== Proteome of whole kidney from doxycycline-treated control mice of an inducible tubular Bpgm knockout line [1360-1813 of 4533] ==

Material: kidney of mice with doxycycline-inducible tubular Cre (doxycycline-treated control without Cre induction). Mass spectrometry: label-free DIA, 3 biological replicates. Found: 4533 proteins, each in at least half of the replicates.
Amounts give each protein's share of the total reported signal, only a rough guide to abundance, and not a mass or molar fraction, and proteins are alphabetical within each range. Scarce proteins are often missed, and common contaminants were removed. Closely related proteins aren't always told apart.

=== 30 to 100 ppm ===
Symbol,Protein name
Abcb10,"ATP-binding cassette sub-family B member 10, mitochondrial"
Abcb7,"Iron-sulfur clusters transporter ABCB7, mitochondrial"
Abcc2,ATP-binding cassette sub-family C member 2
Abcf1,ATP-binding cassette sub-family F member 1
Abhd11,sn-1-specific diacylglycerol lipase ABHD11
Acss3,"Acyl-CoA synthetase short-chain family member 3, mitochondrial"
Acyp2,Acylphosphatase-2
Adam10,Disintegrin and metalloproteinase domain-containing protein 10
Adprs,ADP-ribosylhydrolase ARH3
Agps,"Alkyldihydroxyacetonephosphate synthase, peroxisomal"
Agrn,Agrin
Ahcyl1,S-adenosylhomocysteine hydrolase-like protein 1
Ahsa1,Activator of 90 kDa heat shock protein ATPase homolog 1
Akr1b7,Aldo-keto reductase family 1 member B7
Akr1c13,Aldo-keto reductase family 1 member C13
Akr1c18,Aldo-keto reductase family 1 member C18
Amn,Protein amnionless
Anks1a,Ankyrin repeat and SAM domain-containing protein 1A
Anp32b,Acidic leucine-rich nuclear phosphoprotein 32 family member B
Ap1m1,AP-1 complex subunit mu-1
Ap1m2,AP-1 complex subunit mu-2
Ap1s1,AP-1 complex subunit sigma-1A
Ap3b1,AP-3 complex subunit beta-1
Api5,Apoptosis inhibitor 5
Apoa4,Apolipoprotein A-IV
Apoh,Beta-2-glycoprotein 1
Aqp2,Aquaporin-2
Arhgef16,Rho guanine nucleotide exchange factor 16
Arl1,ADP-ribosylation factor-like protein 1
Arl3,ADP-ribosylation factor-like protein 3
Arl6ip5,PRA1 family protein 3
Armc10,Armadillo repeat-containing protein 10
Arpc1b,Actin-related protein 2/3 complex subunit 1B
Aspdh,Aspartate dehydrogenase domain-containing protein
Atad1,Outer mitochondrial transmembrane helix translocase
Atic,Bifunctional purine biosynthesis protein ATIC
Atp5f1d,"ATP synthase F(1) complex subunit delta, mitochondrial"
Atp5pf,"ATP synthase peripheral stalk subunit F6, mitochondrial"
Atp6v1c2,V-type proton ATPase subunit C 2
Bcap31,B-cell receptor-associated protein 31
Bckdk,Branched-chain alpha-ketoacid dehydrogenase kinase
Bpgm,Bisphosphoglycerate mutase
Bpnt2,"Golgi-resident adenosine 3',5'-bisphosphate 3'-phosphatase"
Bub3,Mitotic checkpoint protein BUB3
Ca1,Carbonic anhydrase 1
Ca5b,"Carbonic anhydrase 5B, mitochondrial"
Cab39,Calcium-binding protein 39
Capns1,Calpain small subunit 1
Card19,Caspase recruitment domain-containing protein 19
Cars2,"Probable cysteine--tRNA ligase, mitochondrial"
Cask,Peripheral plasma membrane protein CASK
Cavin1,Caveolae-associated protein 1
Cavin2,Caveolae-associated protein 2
Ccdc93,Coiled-coil domain-containing protein 93
Cct5,T-complex protein 1 subunit epsilon
Cd36,Platelet glycoprotein 4
Cd47,Leukocyte surface antigen CD47
Cd81,CD81 antigen
Cd82,CD82 antigen
Cdc37,Hsp90 co-chaperone Cdc37
Cfb,Complement factor B
Cfl2,Cofilin-2
Cgnl1,Cingulin-like protein 1
Chp1,Calcineurin B homologous protein 1
Cisd2,CDGSH iron-sulfur domain-containing protein 2
Clcnkb,Chloride channel protein ClC-Kb
Clint1,Clathrin interactor 1
Clpp,"ATP-dependent Clp protease proteolytic subunit, mitochondrial"
Clta,Clathrin light chain A
Cltb,Clathrin light chain B
Cluh,Clustered mitochondria protein homolog
Cmas,N-acylneuraminate cytidylyltransferase
Cnn3,Calponin-3
Cobll1,Cordon-bleu protein-like 1
Col14a1,Collagen alpha-1(XIV) chain
Col1a2,Collagen alpha-2(I) chain
Col4a4,Collagen alpha-4(IV) chain
Cops2,COP9 signalosome complex subunit 2
Cops5,COP9 signalosome complex subunit 5
Copz1,Coatomer subunit zeta-1
Coq6,"Ubiquinone biosynthesis monooxygenase COQ6, mitochondrial"
Coq8a,"Atypical kinase COQ8A, mitochondrial"
Coq9,"Ubiquinone biosynthesis protein COQ9, mitochondrial"
Coro7,Coronin-7
Cox7b,"Cytochrome c oxidase subunit 7B, mitochondrial"
Cox7c,"Cytochrome c oxidase subunit 7C, mitochondrial"
Cpm,Carboxypeptidase M
Cpne3,Copine-3
Cpt1b,"Carnitine O-palmitoyltransferase 1, muscle isoform"
Crip2,Cysteine-rich protein 2
Crk,Adapter molecule crk
Crym,Ketimine reductase mu-crystallin
Csrp1,Cysteine and glycine-rich protein 1
Cst3,Cystatin-C
Ctss,Cathepsin S
Cttn,Src substrate cortactin
Cul1,Cullin-1
Cutc,Copper homeostasis protein cutC homolog
Cyp27a1,"Sterol 26-hydroxylase, mitochondrial"
Cyp2d11/Cyp2d26,Cytochrome P450 2D11
Cyp2e1,Cytochrome P450 2E1
Cyp4a14,Cytochrome P450 4A14
Dazap1,DAZ-associated protein 1
Dbnl,Drebrin-like protein
Dcps,m7GpppX diphosphatase
Dctn1,Dynactin subunit 1
Dek,Protein DEK
Dera,Deoxyribose-phosphate aldolase
Dhcr24,Delta(24)-sterol reductase
Dhrs11,Dehydrogenase/reductase SDR family member 11
Dhrs7b,Dehydrogenase/reductase SDR family member 7B
Dhx30,ATP-dependent RNA helicase DHX30
Dnaja1,DnaJ homolog subfamily A member 1
Dnajc11,DnaJ homolog subfamily C member 11
Dnajc12,DnaJ homolog subfamily C member 12
Dnajc3,DnaJ homolog subfamily C member 3
Dnajc5,DnaJ homolog subfamily C member 5
Dnm1l,Dynamin-1-like protein
Dnm2,Dynamin-2
Dpp3,Dipeptidyl peptidase 3
Dync1li1,Cytoplasmic dynein 1 light intermediate chain 1
Efemp1,EGF-containing fibulin-like extracellular matrix protein 1
Ehd2,EH domain-containing protein 2
Eif2a,Eukaryotic translation initiation factor 2A
Eif2s3x/Eif2s3y,"Eukaryotic translation initiation factor 2 subunit 3, X-linked"
Eif3a,Eukaryotic translation initiation factor 3 subunit A
Eif3b,Eukaryotic translation initiation factor 3 subunit B
Eif3g,Eukaryotic translation initiation factor 3 subunit G
Eif3j1/Eif3j2,Eukaryotic translation initiation factor 3 subunit J-A
Eif3l,Eukaryotic translation initiation factor 3 subunit L
Eif4e,Eukaryotic translation initiation factor 4E
Eif4g1,Eukaryotic translation initiation factor 4 gamma 1
Eif4g2,Eukaryotic translation initiation factor 4 gamma 2
Eif5,Eukaryotic translation initiation factor 5
Eif6,Eukaryotic translation initiation factor 6
Emc1,ER membrane protein complex subunit 1
Eml2,Echinoderm microtubule-associated protein-like 2
Epcam,Epithelial cell adhesion molecule
Eps8,Epidermal growth factor receptor kinase substrate 8
Erp29,Endoplasmic reticulum resident protein 29
Esyt1,Extended synaptotagmin-1
F11r,Junctional adhesion molecule A
Fam98b,Protein FAM98B
Farsa,Phenylalanine--tRNA ligase alpha subunit
Fau,Ubiquitin-like FUBI-ribosomal protein eS30 fusion protein
Fermt2,Fermitin family homolog 2
Fetub,Fetuin-B
Fhl2,Four and a half LIM domains protein 2
Fkbp8,Peptidyl-prolyl cis-trans isomerase FKBP8
Fmo5,Flavin-containing monooxygenase 5
Fn3krp,Ketosamine-3-kinase
Fubp1,Far upstream element-binding protein 1
Fuca1,Tissue alpha-L-fucosidase
Fundc2,FUN14 domain-containing protein 2
G3bp1,Ras GTPase-activating protein-binding protein 1
Galc,Galactocerebrosidase
Galk2,N-acetylgalactosamine kinase
Gba1,Lysosomal acid glucosylceramidase
Gbe1,"1,4-alpha-glucan-branching enzyme"
Gcn1,Stalled ribosome sensor GCN1
Gda,Guanine deaminase
Gfer,FAD-linked sulfhydryl oxidase ALR
Gimap4,GTPase IMAP family member 4
Glb1l,Beta-galactosidase-1-like protein
Gmfb,Glia maturation factor beta
Gmppa,Mannose-1-phosphate guanylyltransferase regulatory subunit alpha
Gmpr,GMP reductase 1
Gmpr2,GMP reductase 2
Gmps,GMP synthase [glutamine-hydrolyzing]
Gnaq,Guanine nucleotide-binding protein G(q) subunit alpha
Gnb1,Guanine nucleotide-binding protein G(I)/G(S)/G(T) subunit beta-1
Gnpat,Dihydroxyacetone phosphate acyltransferase
Gpm6a,Neuronal membrane glycoprotein M6-a
Gps1,COP9 signalosome complex subunit 1
Gspt2/Gspt1,Eukaryotic peptide chain release factor GTP-binding subunit ERF3B
Gys1,"Glycogen [starch] synthase, muscle"
Hacd2,Very-long-chain (3R)-3-hydroxyacyl-CoA dehydratase 2
Hars1,"Histidine--tRNA ligase, cytoplasmic"
Hexb,Beta-hexosaminidase subunit beta
Hist2h2aa1,Histone H2A type 2-A
Hm13,Signal peptide peptidase
Hmga1,High mobility group protein HMG-I/HMG-Y
Hmgb3,High mobility group protein B3
Hnrnph1/Hnrnph2,Heterogeneous nuclear ribonucleoprotein H
Hnrnpll,Heterogeneous nuclear ribonucleoprotein L-like
Hpcal1,Hippocalcin-like protein 1
Hsdl1,Inactive hydroxysteroid dehydrogenase-like protein 1
Hsdl2,Hydroxysteroid dehydrogenase-like protein 2
Hspa4l,Heat shock 70 kDa protein 4L
Hspb1,Heat shock protein beta-1
Htra2,"Serine protease HTRA2, mitochondrial"
Iars1,"Isoleucine--tRNA ligase, cytoplasmic"
Icam1,Intercellular adhesion molecule 1
Igf2r,Cation-independent mannose-6-phosphate receptor
Ighg2b,Immunoglobulin heavy constant gamma 2B
Ilf2,Interleukin enhancer-binding factor 2
Impa2,Inositol monophosphatase 2
Ipo7,Importin-7
Isg15,Ubiquitin-like protein ISG15
Itga1,Integrin alpha-1
Itih1,Inter-alpha-trypsin inhibitor heavy chain H1
Itpr2,"Inositol 1,4,5-trisphosphate-gated calcium channel ITPR2"
Kctd12,BTB/POZ domain-containing protein KCTD12
Khdrbs1,"KH domain-containing, RNA-binding, signal transduction-associated protein 1"
Kif5b,Kinesin-1 heavy chain
Klhdc7a,Kelch domain-containing protein 7A
L2hgdh,"L-2-hydroxyglutarate dehydrogenase, mitochondrial"
Lama1,Laminin subunit alpha-1
Lamb1,Laminin subunit beta-1
Lars2,"Probable leucine--tRNA ligase, mitochondrial"
Lgals1,Galectin-1
Lgals3,Galectin-3
Lima1,LIM domain and actin-binding protein 1
Lin7c/Lin7a,Protein lin-7 homolog C
Lonp2,"Lon protease homolog 2, peroxisomal"
Lpp,Lipoma-preferred partner homolog
Lrrc1,Leucine-rich repeat-containing protein 1
Lrrc47,Leucine-rich repeat-containing protein 47
Lsm2,U6 snRNA-associated Sm-like protein LSm2
Lum,Lumican
Macf1,"Microtubule-actin cross-linking factor 1, isoforms 1/2/3/4"
Man2a1,Alpha-mannosidase 2
Man2c1,Alpha-mannosidase 2C1
Manba,Beta-mannosidase
Map2k1,Dual specificity mitogen-activated protein kinase kinase 1
Mapre1,Microtubule-associated protein RP/EB family member 1
Mapre2,Microtubule-associated protein RP/EB family member 2
Marcks,Myristoylated alanine-rich C-kinase substrate
Mars1,"Methionine--tRNA ligase, cytoplasmic"
Matr3,Matrin-3
Mcts1,Malignant T-cell-amplified sequence 1
Mfsd4b1,Sodium-dependent glucose transporter 1A
Micos13,MICOS complex subunit MIC13
Mink1,Misshapen-like kinase 1
Mlycd,"Malonyl-CoA decarboxylase, mitochondrial"
Mmab,Corrinoid adenosyltransferase MMAB
Mogs,Mannosyl-oligosaccharide glucosidase
Mpdu1,Mannose-P-dolichol utilization defect 1 protein
Mpi,Mannose-6-phosphate isomerase
Mpv17,Mitochondrial inner membrane protein Mpv17
Mrpl11,Large ribosomal subunit protein uL11m
Mrpl13,Large ribosomal subunit protein uL13m
Mrpl16,Large ribosomal subunit protein uL16m
Mrpl22,Large ribosomal subunit protein uL22m
Mrpl55,Large ribosomal subunit protein mL55
Mrpl58,Large ribosomal subunit protein mL62
Mrpl9,Large ribosomal subunit protein bL9m
Mrps23,Small ribosomal subunit protein mS23
Mrps30,Large ribosomal subunit protein mL65
Mrps5,Small ribosomal subunit protein uS5m
Mrps9,Small ribosomal subunit protein uS9m
Mrrf,"Ribosome-recycling factor, mitochondrial"
Msi2,RNA-binding protein Musashi homolog 2
Mtatp8,ATP synthase F(0) complex subunit 8
Mtdh,Protein LYRIC
Mtx2,Metaxin-2
Mvp,Major vault protein
Mydgf,Myeloid-derived growth factor
Myh11,Myosin-11
Myo18a,Unconventional myosin-XVIIIa
Nagk,N-acetyl-D-glucosamine kinase
Napa,Alpha-soluble NSF attachment protein
Ndufa3,NADH dehydrogenase [ubiquinone] 1 alpha subcomplex subunit 3
Ndufaf4,NADH dehydrogenase [ubiquinone] 1 alpha subcomplex assembly factor 4
Nln,"Neurolysin, mitochondrial"
Nomo1,BOS complex subunit NOMO1
Npepps,Puromycin-sensitive aminopeptidase
Nsdhl,"Sterol-4-alpha-carboxylate 3-dehydrogenase, decarboxylating"
Nsfl1c,NSFL1 cofactor p47
Nt5c,"5'(3')-deoxyribonucleotidase, cytosolic type"
Nt5e,5'-nucleotidase
Nudc,Nuclear migration protein nudC
Nudt12,NAD-capped RNA hydrolase NUDT12
Nudt2,Bis(5'-nucleosyl)-tetraphosphatase [asymmetrical]
Nup93,Nuclear pore complex protein Nup93
Nutf2,Nuclear transport factor 2
Opa3,Optic atrophy 3 protein homolog
Osbp,Oxysterol-binding protein 1
Osbpl1a,Oxysterol-binding protein-related protein 1
Osbpl8,Oxysterol-binding protein-related protein 8
Oxnad1,Oxidoreductase NAD-binding domain-containing protein 1
Pafah2,"Platelet-activating factor acetylhydrolase 2, cytoplasmic"
Paox,Peroxisomal N(1)-acetyl-spermine/spermidine oxidase
Papss1,Bifunctional 3'-phosphoadenosine 5'-phosphosulfate synthase 1
Parva,Alpha-parvin
Pck2,"Phosphoenolpyruvate carboxykinase [GTP], mitochondrial"
Pcyox1,Prenylcysteine oxidase 1
Pcyt2,Ethanolamine-phosphate cytidylyltransferase
Pdk3,"[Pyruvate dehydrogenase (acetyl-transferring)] kinase isozyme 3, mitochondrial"
Pdlim5,PDZ and LIM domain protein 5
Pdxdc1,Pyridoxal-dependent decarboxylase domain-containing protein 1
Pfas,Phosphoribosylformylglycinamidine synthase
Pfkp,"ATP-dependent 6-phosphofructokinase, platelet type"
Pgm3,Phosphoacetylglucosamine mutase
Phpt1,14 kDa phosphohistidine phosphatase
Pi4ka,Phosphatidylinositol 4-kinase alpha
Pitrm1,"Presequence protease, mitochondrial"
Pklr,Pyruvate kinase PKLR
Plaa,Phospholipase A-2-activating protein
Plekha7,Pleckstrin homology domain-containing family A member 7
Plg,Plasminogen
Plxnb2,Plexin-B2
Pmm2,Phosphomannomutase 2
Pmpca,Mitochondrial-processing peptidase subunit alpha
Pnpt1,"Polyribonucleotide nucleotidyltransferase 1, mitochondrial"
Podxl,Podocalyxin
Ppcs,Phosphopantothenate--cysteine ligase
Ppm1b,Protein phosphatase 1B
Ppp1cb,Serine/threonine-protein phosphatase PP1-beta catalytic subunit
Ppp1r12c,Protein phosphatase 1 regulatory subunit 12C
Ppp1r13b,Apoptosis-stimulating of p53 protein 1
Prelp,Prolargin
Prep,Prolyl endopeptidase
Prkaa2,5'-AMP-activated protein kinase catalytic subunit alpha-2
Prkaca/Prkacb,cAMP-dependent protein kinase catalytic subunit alpha
Prkag1,5'-AMP-activated protein kinase subunit gamma-1
Prkar2a,cAMP-dependent protein kinase type II-alpha regulatory subunit
Prkcsh,Glucosidase 2 subunit beta
Prodh2,Hydroxyproline dehydrogenase
Prom1,Prominin-1
Prpf19,Pre-mRNA-processing factor 19
Psmb7,Proteasome subunit beta type-7
Psmd1,26S proteasome non-ATPase regulatory subunit 1
Psmd11,26S proteasome non-ATPase regulatory subunit 11
Psmd12,26S proteasome non-ATPase regulatory subunit 12
Psmd13,26S proteasome non-ATPase regulatory subunit 13
Psmd2,26S proteasome non-ATPase regulatory subunit 2
Psmd3,26S proteasome non-ATPase regulatory subunit 3
Psmd6,26S proteasome non-ATPase regulatory subunit 6
Ptbp1,Polypyrimidine tract-binding protein 1
Ptges2,Prostaglandin E synthase 2
Ptms,Parathymosin
Ptpa,Serine/threonine-protein phosphatase 2A activator
Ptpn23,Tyrosine-protein phosphatase non-receptor type 23
Ptprk,Receptor-type tyrosine-protein phosphatase kappa
Puf60,Poly(U)-binding-splicing factor PUF60
Pxmp2,Peroxisomal membrane protein 2
Pycr3,Pyrroline-5-carboxylate reductase 3
Qars1,Glutamine--tRNA ligase
Rab10,Ras-related protein Rab-10
Rab21,Ras-related protein Rab-21
Rab5b,Ras-related protein Rab-5B
Rab6a,Ras-related protein Rab-6A
Rab8a,Ras-related protein Rab-8A
Rai14,Ankycorbin
Ranbp1,Ran-specific GTPase-activating protein
Rars1,"Arginine--tRNA ligase, cytoplasmic"
Rars2,"Probable arginine--tRNA ligase, mitochondrial"
Rbm47,RNA-binding protein 47
Rbp4,Retinol-binding protein 4
Rcc1,Regulator of chromosome condensation
Rer1,Protein RER1
Retsat,"All-trans-retinol 13,14-reductase"
Rgn,Regucalcin
Rnh1,Ribonuclease inhibitor
Rnps1,RNA-binding protein with serine-rich domain 1
Rpl30,Large ribosomal subunit protein eL30
Rpl37a,Large ribosomal subunit protein eL43
Rps21,Small ribosomal subunit protein eS21
Rps29,Small ribosomal subunit protein uS14
Rtn4ip1,"NAD(P)H oxidoreductase RTN4IP1, mitochondrial"
Ruvbl2,RuvB-like 2
S100a10,Protein S100-A10
S100a6,Protein S100-A6
Samd9l,Sterile alpha motif domain-containing protein 9-like
Scamp3,Secretory carrier-associated membrane protein 3
Sccpdh,Saccharopine dehydrogenase-like oxidoreductase
Scpep1,Retinoid-inducible serine carboxypeptidase
Sec11a,Signal peptidase complex catalytic subunit SEC11A
Sec22b,Vesicle-trafficking protein SEC22b
Sec24a,Protein transport protein Sec24A
Sec61a1,Protein transport protein Sec61 subunit alpha isoform 1
Sec61b,Protein transport protein Sec61 subunit beta
Septin11,Septin-11
Septin4,Septin-4
Septin7,Septin-7
Septin9,Septin-9
Sf3b1,Splicing factor 3B subunit 1
Sgk2,Serine/threonine-protein kinase Sgk2
Sigirr,Single Ig IL-1-related receptor
Skp1,S-phase kinase-associated protein 1
Slc12a7,Solute carrier family 12 member 7
Slc25a36,Solute carrier family 25 member 36
Slc25a42,Mitochondrial coenzyme A transporter SLC25A42
Slc26a1,Sulfate anion transporter 1
Slc29a1,Equilibrative nucleoside transporter 1
Slc2a1,"Solute carrier family 2, facilitated glucose transporter member 1"
Slc43a2,Large neutral amino acids transporter small subunit 4
Slc44a1,Choline transporter-like protein 1
Slc44a4,Choline transporter-like protein 4
Slc5a1,Sodium/glucose cotransporter 1
Slc6a8,Sodium- and chloride-dependent creatine transporter 1
Slc7a7,Y+L amino acid transporter 1
Slco1a4,Solute carrier organic anion transporter family member 1A4
Smap1,Stromal membrane-associated protein 1
Snrnp200,U5 small nuclear ribonucleoprotein 200 kDa helicase
Snrnp70,U1 small nuclear ribonucleoprotein 70 kDa
Snrpg,Small nuclear ribonucleoprotein G
Snx1,Sorting nexin-1
Snx27,Sorting nexin-27
Snx6,Sorting nexin-6
Snx8,Sorting nexin-8
Ssb,Lupus La protein homolog
Stat1,Signal transducer and activator of transcription 1
Sub1,Activated RNA polymerase II transcriptional coactivator p15
Sumo2/Sumo3,Small ubiquitin-related modifier 2
Supt5h,Transcription elongation factor SPT5
Supv3l1,"ATP-dependent RNA helicase SUPV3L1, mitochondrial"
Sypl1,Synaptophysin-like protein 1
Taco1,Translational activator of cytochrome c oxidase 1
Tars1,"Threonine--tRNA ligase 1, cytoplasmic"
Tcea1,Transcription elongation factor A protein 1
Tfam,"Transcription factor A, mitochondrial"
Thrap3,Thyroid hormone receptor-associated protein 3
Timm22,Mitochondrial import inner membrane translocase subunit Tim22
Timm29,Mitochondrial import inner membrane translocase subunit Tim29
Tm9sf2,Transmembrane 9 superfamily member 2
Tm9sf4,Transmembrane 9 superfamily member 4
Tmed9,Transmembrane emp24 domain-containing protein 9
Tmem11,"Transmembrane protein 11, mitochondrial"
Tmem126a,Transmembrane protein 126A
Tmem160,Transmembrane protein 160
Tmem19,Transmembrane protein 19
Tmem30a,Cell cycle control protein 50A
Tmigd1,Transmembrane and immunoglobulin domain-containing protein 1
Tnfaip8,Tumor necrosis factor alpha-induced protein 8
Tomm22,Mitochondrial import receptor subunit TOM22 homolog
Top1,DNA topoisomerase 1
Tpd52l2,Tumor protein D54
Tpk1,Thiamine pyrophosphokinase 1
Tpt1,Translationally-controlled tumor protein
Tra2b,Transformer-2 protein homolog beta
Tsn,Translin
Tspan9,Tetraspanin-9
Tubb6,Tubulin beta-6 chain
Txndc17,Thioredoxin domain-containing protein 17
Txnrd2,"Thioredoxin reductase 2, mitochondrial"
Uba3,NEDD8-activating enzyme E1 catalytic subunit
Ube2i,SUMO-conjugating enzyme UBC9
Ufsp2,Ufm1-specific protease 2
Upf1,Regulator of nonsense transcripts 1
Urod,Uroporphyrinogen decarboxylase
Ush1c,Harmonin
Vapb,Vesicle-associated membrane protein-associated protein B
Vill,Villin-like protein
Vps25,Vacuolar protein-sorting-associated protein 25
Vtn,Vitronectin
Wdfy1,WD repeat and FYVE domain-containing protein 1
Xdh,Xanthine dehydrogenase/oxidase
Xpo1,Exportin-1
Yars1,"Tyrosine--tRNA ligase, cytoplasmic"
Ykt6,Synaptobrevin homolog YKT6
Zmpste24,CAAX prenyl protease 1 homolog
Zyg11b,Protein zyg-11 homolog B